Single-pass membrane and coiled-coil domain-containing protein 4 (Smco4) in Mus musculus

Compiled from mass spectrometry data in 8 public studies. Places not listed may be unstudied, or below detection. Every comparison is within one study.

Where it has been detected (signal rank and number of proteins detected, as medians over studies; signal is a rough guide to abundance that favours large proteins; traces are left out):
* pancreas — no. 2400 of 7900 (1 study)
* cardiomyocytes — no. 2900 of 5500 (1 study)
* colon epithelial cells — no. 3100 of 4700 (1 study)
* fibroblasts — no. 5200 of 7900 (1 study)

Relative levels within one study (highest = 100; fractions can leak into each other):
* fractions of neural stem cells: nucleus 100, whole 64, cytosol 33

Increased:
* CYLD-deficient vs wild-type, day 3 of reprogramming [mouse embryonic fibroblasts and early iPSC colonies during reprogramming with Yamanaka factors]: 1.7x (n=3)
* hepatocyte Tsc1 knockout with RagA GTP vs wild type [livers of adult female mice after 24 h fasting]: 1.7x (n=4)

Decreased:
* CCl4 vs olive oil control [liver of male C57BL/6 mice]: 1.4x (n=3)

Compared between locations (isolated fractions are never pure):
* nucleus vs cytosol [mouse neural stem cells]: 3x higher (n=4)